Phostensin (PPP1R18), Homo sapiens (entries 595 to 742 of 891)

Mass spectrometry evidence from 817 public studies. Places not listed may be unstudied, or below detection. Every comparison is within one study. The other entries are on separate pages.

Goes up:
- induced hepatocytes differentiated from human iPSCs in culture vs human induced pluripotent stem cells | induced hepatocytes vs iPSCs, both control | 1.5-fold (n=5)
- human hiPSC-derived Ngn2-induced neurons vs human hiPSCs | Ngn2-induced neurons (18 days) vs hiPSCs | 4.9-fold (n=2)
- H9 human embryonic stem cells differentiating into induced neurons by NGN2 induction | day 1 vs day 0 of neuronal differentiation | 3.4-fold (n=2)
- H9 human embryonic stem cells differentiating into induced neurons by NGN2 induction | day 2 vs day 0 of neuronal differentiation | 6-fold (n=2)
- H9 human embryonic stem cells differentiating into induced neurons by NGN2 induction | day 4 vs day 0 of neuronal differentiation | 6.4-fold (n=2)
- H9 human embryonic stem cells differentiating into induced neurons by NGN2 induction | day 6 vs day 0 of neuronal differentiation | 13-fold (n=2); this study has 3 more such comparisons
- human iPSC-derived NGN2-induced glial-free excitatory neurons (igNeurons) differentiated from iPSCs | 9 days of differentiation vs undifferentiated iPSCs | 5.2-fold (n=3)
- human iPSC-derived NGN2-induced glial-free excitatory neurons (igNeurons) differentiated from iPSCs | day 40 neurons vs undifferentiated iPSCs | 3.5-fold (n=3)
- human iPSC-derived cells carrying doxycycline-inducible NGN2, cultured feeder-free | day 7 of neuronal induction vs undifferentiated iPSCs | 2.2-fold (n=3)
- intestinal biopsies (ileum or colon) from newly diagnosed, treatment-naive patients and healthy controls | Crohn's disease vs healthy control | 5.4-fold (n=67)
- human iPSC-derived endothelial cells vs human induced pluripotent stem cells | iPSC-derived endothelial cells (day 21) vs undifferentiated iPSCs | 6.7-fold (n=3)
- human induced pluripotent stem cells differentiated into keratinocytes in culture | passage 0 vs day 17 of differentiation | 2.4-fold (n=5)
- human KOLF2.1J iPSCs differentiated into neurons in culture | day 7 of neuronal differentiation vs undifferentiated iPSCs | 4-fold (n=5)
- human KOLF2.1J iPSCs differentiated into neurons in culture | day 10 of neuronal differentiation vs undifferentiated iPSCs | 5.6-fold (n=5)
- human KOLF2.1J iPSCs differentiated into neurons in culture | day 14 of neuronal differentiation vs undifferentiated iPSCs | 5-fold (n=5)
- human KOLF2.1J iPSCs differentiated into neurons in culture | day 21 of neuronal differentiation vs undifferentiated iPSCs | 4.4-fold (n=5)
- human KOLF2.1J iPSCs differentiated into neurons in culture | day 28 of neuronal differentiation vs undifferentiated iPSCs | 4.1-fold (n=5)
- human NGN3-inducible iPSC-derived neurons (NGN3m line) differentiated in culture | day 5 vs day 3 of doxycycline-induced NGN3 differentiation | 2.8-fold (n=3)
- human Ff-I01 iPSCs differentiated into hepatocyte-like cells in 2D culture | day 4 of differentiation vs day 0 iPSCs | 2-fold (n=2)
- human Ff-I01 iPSCs differentiated into hepatocyte-like cells in 2D culture | day 7 of differentiation vs day 0 iPSCs | 2.6-fold (n=3)
- human Ff-I01 iPSCs differentiated into hepatocyte-like cells in 2D culture | day 9 of differentiation vs day 0 iPSCs | 1.9-fold (n=3)
- human Ff-I01 iPSCs differentiated into hepatocyte-like cells in 2D culture | day 11 of differentiation vs day 0 iPSCs | 1.7-fold (n=3); this study has 2 more such comparisons
- human K029A melanoma cells | chronic BRAF-inhibitor resistant vs parental, both DMSO-treated | 1.9-fold (n=3)
- human K562 cells | HSP90beta knockout vs empty vector | 2-fold (n=5)
- lysosomes isolated by Lyso-IP from human K562 CRISPRi cells (total lysosomal extract) | MYLIP knockdown vs non-targeting control | 1.5-fold (n=3)
- kidney organoids differentiated from human induced pluripotent stem cells | day 34 vs day 22 of differentiation | 5.8-fold (n=3)
- formalin-fixed paraffin-embedded liver tissue from patients with hepatocellular carcinoma | lymphocyte-rich hepatocellular carcinoma vs adjacent normal tissue | 3.4-fold (n=13)
- monocyte-derived myeloid cells from healthy human blood donors vs monocytes from healthy human blood donors | M1 macrophages vs monocytes | 2.1-fold (n=3)
- monocyte-derived myeloid cells from healthy human blood donors vs monocytes from healthy human blood donors | M2 macrophages vs monocytes | 2.2-fold (n=3)
- human MCF10A cells | TGF-β1 (10 days) vs untreated | 1.8-fold (n=2)
- human MCF7 breast cancer cells | long-term estrogen-deprived (LTED) vs parental, both serum-starved and unstimulated | 1.8-fold (n=3)
- human MCF7 breast cancer cells | tamoxifen-resistant (TAMR) vs parental, both serum-starved and unstimulated | 1.9-fold (n=3)
- human MCF7 breast cancer cells | long-term estrogen-deprived (LTED) cells in their own estrogen-free medium vs parental cells in normal medium | 1.6-fold (n=3)
- human MDA-MB-231 breast cancer cells | palbociclib (7 days) vs DMSO, in serum-containing medium | 1.4-fold (n=2)
- human MDA-MB-231 breast cancer cells | palbociclib (7 days) vs DMSO, serum-free medium for the last 24 h | 1.3-fold (n=3)
- serum-free culture medium of human MDA-MB-231 breast cancer cells | palbociclib (7 days) vs DMSO | 1.7-fold (n=3)
- human MDA-MB-231 breast cancer cells vs human MCF-10A breast epithelial cells | MDA-MB-231 triple-negative breast cancer cells vs non-tumorigenic MCF-10A cells | 3.3-fold (n=9)
- human MDA-MB-231 triple-negative breast cancer cells | radioresistant vs parental (radiosensitive) | 1.7-fold (n=3)
- human MHH-ES-1 Ewing sarcoma cells with doxycycline-inducible EWSR1-FLI1 shRNA | doxycycline-induced EWSR1-FLI1 knockdown vs untreated | 2.7-fold (n=3)
- in vitro polarized macrophages derived from blood monocytes of healthy donors | M1 polarization (LPS + IFN-gamma) vs M2 polarization (IL-4 + IL-13) | 1.7-fold (n=3)
- human NB1 neuroblastoma cells | ALKAL2 (24 h) vs untreated | 1.3-fold (n=2)
- human PC3 prostate cancer cells vs human RWPE-1 benign prostate epithelial cells | PC3 prostate cancer cells vs benign RWPE-1 cells, both in MEM | 1.5-fold (n=3)
- human RD-ES Ewing sarcoma cells with doxycycline-inducible EWSR1-FLI1 shRNA | doxycycline-induced EWSR1-FLI1 knockdown vs untreated | 1.9-fold (n=3)
- human ReNcell neural stem cells differentiated into neurons | day 3 vs day 0 of neuronal induction, 2D culture | 1.4-fold (n=2)
- human induced pluripotent stem cell-derived retinal pigment epithelium monolayers | 12 h after enzymatic dissociation vs undissociated monolayer | 1.3-fold (n=3)
- human induced pluripotent stem cell-derived retinal pigment epithelium monolayers | 48 h after enzymatic dissociation vs undissociated monolayer | 2-fold (n=3)
- in vitro differentiated human SGBS adipocytes | 10 µM TBBPA vs DMSO (8 days) | 1.5-fold (n=4)
- human SH-SY5Y neuroblastoma cells | retinoic acid (7 days) vs vehicle | quantified only in RA 7 d (n=3)
- human SH-SY5Y neuroblastoma cells | FT671 vs DMSO, undifferentiated | 1.9-fold (n=3)
- human SKOV3-IP1 ovarian cancer cells | 500 nM decitabine vs untreated | 1.7-fold (n=3)
- human pluripotent stem cells differentiating into cerebral organoids | 4 days vs 0 min of differentiation | 1.8-fold (n=4)
- human pluripotent stem cells differentiating into cerebral organoids | 8 days vs 0 min of differentiation | 1.8-fold (n=4)
- PMA-differentiated human THP-1 macrophages vs human THP-1 cells | PMA-differentiated M0 macrophages vs undifferentiated THP-1 monocytes | 3-fold (n=3)
- trophoblast organoids derived from human trophoblast stem cells | BAP1 overexpression vs control | 1.8-fold (n=3)
- human U1 promonocytic cells latently infected with HIV-1 | prostratin vs untreated | 2.4-fold (n=3)
- human U1 promonocytic cells latently infected with HIV-1 | DON plus prostratin vs untreated | 1.5-fold (n=3)
- human U251 glioblastoma cells under continuous temozolomide treatment | temozolomide for 6 days vs untreated | 1.9-fold (n=5)
- extracellular vesicles from human U266 multiple myeloma cells vs extracellular vesicles from human MM.1s multiple myeloma cells | U266 EVs vs MM.1s EVs | 21-fold (n=3)
- human U937 promonocytic cells | prostratin vs untreated | 1.3-fold (n=3)
- human UM-Chor1 chordoma cells expressing Cas9 | TBXT-inhibiting DARPin D4 vs control DARPin E3_5, both with non-targeting sgRNA | 1.5-fold (n=3)
- human UM-Chor1 chordoma cells expressing Cas9 | TBXT-inhibiting DARPin D4 vs control DARPin E3_5, both with IGFBP3 knockout | 1.5-fold (n=3)

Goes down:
- human 22Rv1 prostate cancer cells vs human RWPE-1 benign prostate epithelial cells | 22Rv1 prostate cancer cells vs benign RWPE-1 cells, both in MEM | 4.2-fold (n=3)
- human A375 melanoma cells | vemurafenib (24 h) vs untreated | 1.6-fold (n=3)
- primary human brain astrocytes cultured from healthy cortical tissue | HIV-1 and SARS-CoV-2 co-infection vs mock | 1.3-fold (n=3)
- primary B cells isolated from human peripheral blood and cultured | EBV infection (2 days) vs uninfected | 1.6-fold (n=3)
- primary B cells isolated from human peripheral blood and cultured | EBV infection (4 days) vs uninfected | 1.9-fold (n=3)
- primary B cells isolated from human peripheral blood and cultured | EBV infection (7 days) vs uninfected | 1.9-fold (n=3)
- primary B cells isolated from human peripheral blood and cultured | EBV infection (14 days) vs uninfected | 1.9-fold (n=3)
- primary B cells isolated from human peripheral blood and cultured | EBV infection (28 days) vs uninfected | 2.1-fold (n=3)
- human bone marrow-derived mesenchymal stromal cells expanded in culture | adipogenic differentiation (14 days) vs undifferentiated | 3.6-fold (n=5)
- human BT474 breast cancer cells | 20 µM E2 vs untreated | 2.3-fold (n=4)
- 10-week cortical organoids differentiated from human induced pluripotent stem cells vs human induced pluripotent stem cells (UCLiOO017-A-1 line) | cortical organoids (BrainPhys medium) vs undifferentiated iPSCs | 1.8-fold (n=3)
- normal human dermal fibroblasts cultured in vitro | conversion into adipocyte-like cells vs non-converted fibroblasts | 1.6-fold (n=6)
- adipocytes differentiated in culture from stromal vascular fraction cells of human subcutaneous adipose tissue | rosiglitazone vs solvent control | 2.4-fold (n=7)
- human HCT116 colorectal cancer cells | BRG1 knockout after 8 months vs early time point | 1.8-fold (n=2)
- human Huh7 cells | 10 µM DUBTAC A1 (48 h) vs DMSO | 1.6-fold (n=3)
- human induced pluripotent stem cells 201B7 vs human dermal fibroblasts HDF1388 in culture | iPSC 201B7 vs parental dermal fibroblasts | 5.6-fold (n=3)
- human iPSC-derived (KOLF2.1J) neurons differentiated for 21 days | HSV-1 (MOI 0.1, 5 days) vs mock infection | 1.7-fold (n=3)
- human iPSC-derived (KOLF2.1J) neurons differentiated for 21 days | HSV-1 (MOI 1, 5 days) vs mock infection | 2-fold (n=3)
- lysosomes isolated by Lyso-IP from human K562 CRISPRi cells (total lysosomal extract) | ATP6V1E1 knockdown vs non-targeting control | 2.6-fold (n=3)
- human LNCaP prostate cancer cells vs human RWPE-1 benign prostate epithelial cells | LNCaP prostate cancer cells vs benign RWPE-1 cells, both in MEM | quantified only in RWPE-1 MEM (n=3)
- extracellular vesicles secreted by human MOLM-14 acute myeloid leukemia cells | 100 nM crenolanib vs DMSO control | 2.2-fold (n=3)
- extracellular vesicles secreted by human MOLM-14 acute myeloid leukemia cells | 10 nM crenolanib plus 50 nM HPI-1 vs DMSO control | 1.8-fold (n=3)
- primary human monocyte-derived macrophages differentiated in vitro from blood CD14+ monocytes | M2a (M-CSF, then IL-4 and IL-13) vs M1 (GM-CSF, then LPS and IFN-γ) | 4.2-fold (n=4)
- primary human monocyte-derived macrophages differentiated in vitro from blood CD14+ monocytes | M2c (M-CSF, then IL-10) vs M1 (GM-CSF, then LPS and IFN-γ) | 9-fold (n=4)
- human NB1 neuroblastoma cells | ALKAL2 with lorlatinib vs ALKAL2 alone, 24 h | 1.5-fold (n=2)
- human OCI-Ly18 diffuse large B cell lymphoma cells | DOT1L inhibitor plus EZH2 inhibitor vs DMSO | 1.8-fold (n=4)
- pancreatic cells differentiated in vitro from human embryonic stem cell line HUES8 | day 59 duct-like organoids vs day 13 pancreatic progenitors | 2.1-fold (n=3)
- human PC-3 prostate cancer cells | long-term zinc treatment vs untreated | 2.2-fold (n=3)
- human RWPE-1 benign prostate epithelial cells | KSFM vs MEM culture medium in RWPE-1 cells | 1.7-fold (n=3)
- in vitro differentiated human SGBS adipocytes | rosiglitazone vs DMSO (4 days) | 1.6-fold (n=4)
- in vitro differentiated human SGBS adipocytes | 10 µM TBBPS vs DMSO (4 days) | 1.8-fold (n=4)
- in vitro differentiated human SGBS adipocytes | rosiglitazone vs DMSO (8 days) | 1.9-fold (n=3)
- in vitro differentiated human SGBS adipocytes | 10 µM TBBPS vs DMSO (8 days) | 1.8-fold (n=4)
- in vitro differentiated human SGBS adipocytes | 10 µM TCBPS vs DMSO (8 days) | 1.7-fold (n=4)
- human SNU-C5 colorectal cancer cells | EPEC-1 TirAA infection (2 h) vs uninfected | 1.3-fold (n=2)
- PMA-differentiated human THP-1 macrophages | MVA infection (12 h) vs mock-infected (12 h) | 1.4-fold (n=2)
- PMA-differentiated human THP-1 macrophages | MVA infection with cytosine arabinoside (12 h) vs mock-infected (12 h) | 1.4-fold (n=2)
- human naive pluripotent stem cells differentiated in 2D culture toward trophectoderm | 2% DMSO vs N2B27 medium without DMSO | 1.7-fold
- human WERI-RB1 retinoblastoma cells | etoposide-resistant WERI-ETOR vs parental WERI-RB1 | 2.5-fold (n=5)

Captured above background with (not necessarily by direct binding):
- co-immunoprecipitates from human foreskin fibroblasts (HFF) | anti-PP1 pull-down vs control IgG, mock-infected, 4 h | quantified only in PP1 mock 4 h (n=3)
- co-immunoprecipitates from human foreskin fibroblasts (HFF) | anti-PP1 pull-down vs control IgG, mock-infected, 96 h | quantified only in PP1 mock 96 h (n=3)
- Strep-Tactin pull-downs from human HEK293 Flp-In T-REx cells stably expressing Strep-HA tagged bait proteins | PP1alpha pull-down vs GFP alone | quantified only in PP1alpha bait (n=3)
- anti-FLAG pull-downs from human HEK293T cells | PPP1CA-FLAG pull-down (non-targeting siRNA) vs empty FLAG vector | quantified only in PPP1CA siCTRL (n=3)
- anti-FLAG pull-downs from human HEK293T cells | PPP1CA-FLAG pull-down (URI1 siRNA) vs empty FLAG vector | quantified only in PPP1CA siURI1 (n=3)
- anti-FLAG pull-downs from human HEK293T cells | RPL19-9xFLAG pull-down vs parental HEK293T pull-down | 3.7-fold (n=4)
- anti-FLAG pull-downs from human HEK293T cells | RPL28-9xFLAG pull-down vs parental HEK293T pull-down | 2.3-fold (n=4)
- anti-FLAG pull-downs from human HEK293T cells | RPS18-9xFLAG pull-down vs parental HEK293T pull-down | 2.1-fold (n=4)
- anti-V5 pull-downs from human MEG-01 megakaryoblastic cells | V5-FLI1 wild-type pull-down vs untransduced cells | 2.5-fold (n=4)
- streptavidin pull-downs of biotinylated proteins from human MRC-5/hTERT lung fibroblasts expressing TurboID fusions | IFNAR2-TurboID vs Lyn11-GFP-TurboID, no IFN-α2 | 2.7-fold (n=3)
- streptavidin pull-downs of biotinylated proteins from human MRC-5/hTERT lung fibroblasts expressing TurboID fusions | IFNAR2-TurboID vs Lyn11-GFP-TurboID, both with IFN-α2 for 20 min | 3.3-fold (n=3)
- streptavidin pull-downs of biotinylated proteins from human MRC-5/hTERT lung fibroblasts expressing TurboID fusions | IFNAR2-TurboID vs Lyn11-GFP-TurboID, both with IFN-α2 for 60 min | 4.1-fold (n=3)
- streptavidin pull-downs from human NB4 promyelocytic leukemia cells differentiated with ATRA for 7 days | BirA-KINDLIN3 vs wild type, both with biotin | 3.3-fold (n=3)
- streptavidin pull-downs from human NB4 promyelocytic leukemia cells differentiated with ATRA for 7 days | BirA-KINDLIN3 vs wild type, both without added biotin | 2.4-fold (n=3)
- pull-downs from human primary CD4+ T cells differentiated in culture into Th17 cells | anti-phospho-STAT3 (Y705) pull-down vs IgG control pull-down, scrambled siRNA | quantified only in Scrambled pSTAT3 (n=4)
- streptavidin pull-downs of biotin-phenol-labeled proteins from human UW228 medulloblastoma cells expressing FRS2 fusions | FRS2-APEX2 pull-down vs FRS2-mNeonGreen no-APEX control, in serum-free medium | 2.1-fold (n=3)

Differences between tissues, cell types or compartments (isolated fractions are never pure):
- Homo sapiens A549 cells | late vs early endosomes, infected without amphotericin B | 6.9-fold lower (n=3)
- archival FFPE triple-negative breast cancer tissue, laser-microdissected cellular neighborhoods | immune-enriched vs tumor-enriched cellular neighborhood | 4.1-fold higher (n=4)
- Homo sapiens culture medium | CAF secretome vs colorectal cancer cell secretome | 1.8-fold higher (n=9)
- Homo sapiens | cultured fibroblasts vs cultured keratinocytes | 3.2-fold lower (n=5)
- Homo sapiens | fibroblasts vs iPSCs | 4.4-fold higher (n=3)
- Homo sapiens | foreskin fibroblasts vs H9 embryonic stem cells | 2.9-fold higher (n=3)
- Homo sapiens | foreskin fibroblasts vs HS980 embryonic stem cells | 4.3-fold higher (n=3)
- Homo sapiens foreskin fibroblasts | nuclear vs cytoplasmic fraction, mock-infected | 4.4-fold lower (n=3)
- Homo sapiens plasma membrane | HBMEC/ciB vs hCMEC/D3 plasma membrane | 1.5-fold lower (n=3)
- Homo sapiens hCMEC/D3 cells | plasma membrane vs crude membrane in hCMEC/D3 cells | 1.6-fold higher (n=3)
- Homo sapiens | hepatic stellate cells vs hepatocytes | quantified only in Stellate cells (n=3)
- Homo sapiens | HepG2 cells vs PH5CH hepatocytes | 10-fold lower (n=3)
- Homo sapiens | HT-29 cells vs iPSCs | 1.6-fold lower (n=3)
- Homo sapiens | HUVECs vs iPSCs | 7.6-fold higher (n=3)
- Homo sapiens iPSC-derived cortical neurons | neurites vs somata, wild-type ZNF804A | 2.2-fold higher (n=5)
- extracellular vesicles from conditioned medium of human Jurkat cells | 100,000 g pellet vs 10,000 g pellet | 1.5-fold higher (n=3)
- human neural stem cells | nucleus vs whole cell input | 1.9-fold higher (n=4)
- human neural stem cells | nucleus vs cytosol | 2.5-fold higher (n=4)
- Homo sapiens | hSYN1::dTomato+ neurons vs SOX2::EGFP+ progenitors at day 40 | 1.9-fold higher (n=3)
- Homo sapiens | hSYN1::dTomato+ neurons vs SOX2::EGFP+ progenitors at day 90 | 1.4-fold higher (n=3)
- Homo sapiens | hSYN1::dTomato+ neurons vs SOX2::EGFP+ progenitors at day 120 | 1.4-fold higher (n=3)
- Homo sapiens | stroma vs tumor epithelium | 2.8-fold higher (n=15)
- Homo sapiens | PC3 vs 22RV1 cells, both vehicle controls in full medium | 5.6-fold higher (n=2)
- Homo sapiens | RKO cells vs iPSCs | 4.3-fold higher (n=3)
- Homo sapiens | SCC-25 cells vs HSC-6 cells | 2.5-fold higher (n=3)
- human SW620 colorectal cancer cells | small extracellular vesicles vs cell lysate | quantified only in SW620 sEV (n=3)
- Homo sapiens | fibroblast-like synoviocytes vs mesenchymal stromal cells | 1.7-fold lower (n=5)

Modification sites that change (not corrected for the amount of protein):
- S105 phosphorylation (Q6NYC8): human cardiac myocytes (HCM) in culture | 10% serum (10 min) vs untreated | 5.7-fold lower (n=4)
- S125 phosphorylation (Q6NYC8): human BL-2 Burkitt lymphoma cells | 30 min anti-IgM stimulation vs unstimulated, both with DMSO solvent | 1.3-fold lower (n=2)
- S125 phosphorylation (Q6NYC8): human cardiac myocytes (HCM) in culture | 10% serum (10 min) vs untreated | 1.5-fold lower (n=4)
- S125 phosphorylation (Q6NYC8): human foreskin fibroblast HFF-1 cells | monkeypox virus infection (12 h) vs mock | 2.3-fold lower (n=5)
- S125 phosphorylation (Q6NYC8): differentiated human SGBS adipocytes at day 12 | 2 µM rosiglitazone vs solvent control | 1.7-fold lower (n=4)